== Pseudomonas aeruginosa PA3001 Glyceraldehyde-3-phosphate dehydrogenase [Q9HZK4] ==

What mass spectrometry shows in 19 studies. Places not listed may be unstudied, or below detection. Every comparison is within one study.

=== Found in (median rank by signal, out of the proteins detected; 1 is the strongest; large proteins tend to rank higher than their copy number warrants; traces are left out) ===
* cultured cells (Pseudomonas aeruginosa with Pseudomonas phage WCHPA-P1); no. 58 of 3400 (1 study)
* cultured cells (Pseudomonas aeruginosa with Pseudomonas phage phiKZ); no. 59 of 3000 (2 studies, 50 to 68)
* cultured cells; no. 88 of 2800 (11 studies, middle half 62 to 120)
* intracellular in epithelial cells (Pseudomonas aeruginosa with Homo sapiens); no. 150 of 4200 (1 study)

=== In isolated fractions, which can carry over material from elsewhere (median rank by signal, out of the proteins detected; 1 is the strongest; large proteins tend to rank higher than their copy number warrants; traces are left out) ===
* cultured cells, cell surface; no. 26 of 930 (1 study)
* cultured cells, soluble fraction; no. 110 of 2200 (1 study)
* cultured cells, culture medium; no. 86 of 520 (2 studies, 85 to 86)
* cultured cells, extracellular vesicles; no. 150 of 1500 (2 studies, 140 to 160)